Canis lupus TMEM63B (Transmembrane protein 63B)

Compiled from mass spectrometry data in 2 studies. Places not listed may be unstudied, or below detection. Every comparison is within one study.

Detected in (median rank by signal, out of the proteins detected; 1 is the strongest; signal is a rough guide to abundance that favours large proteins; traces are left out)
- endothelial colony-forming cells: #4700 of 7200 (1 study)

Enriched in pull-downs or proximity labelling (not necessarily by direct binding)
- anti-GFP pull-downs from MDCK-C7 cells expressing tagged human claudins or GFP | claudin 1 pull-down vs GFP alone | 2.7× (n=4)
- anti-GFP pull-downs from MDCK-C7 cells expressing tagged human claudins or GFP | claudin 15 pull-down vs GFP alone | 3.5× (n=4)
- anti-GFP pull-downs from MDCK-C7 cells expressing tagged human claudins or GFP | claudin 18.2 pull-down vs GFP alone | 2.2× (n=4)
- anti-GFP pull-downs from MDCK-C7 cells expressing tagged human claudins or GFP | claudin 5 pull-down vs GFP alone | quantified only in Claudin 5 (n=4)